**Phosphate transporter (PA4292), Pseudomonas aeruginosa**

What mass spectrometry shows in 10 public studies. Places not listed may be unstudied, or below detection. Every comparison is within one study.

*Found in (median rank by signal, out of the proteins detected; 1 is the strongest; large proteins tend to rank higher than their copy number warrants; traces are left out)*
* cultured cells (Pseudomonas aeruginosa with Pseudomonas phage WCHPA-P1)  rank 440 of 3400 (1 study)
* cultured cells (Pseudomonas aeruginosa with Pseudomonas phage phiKZ)  rank 950 of 3000 (2 studies, 920 to 970)
* cultured cells  rank 1000 of 3100 (8 studies, middle half 750 to 1400)
* intracellular in epithelial cells (Pseudomonas aeruginosa with Homo sapiens)  rank 1800 of 4200 (1 study)

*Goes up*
* carbenicillin (4 h) vs untreated 4 h control [Pseudomonas aeruginosa clinical isolate LESB58 grown in cation-adjusted Mueller-Hinton broth]: 2× (n=4)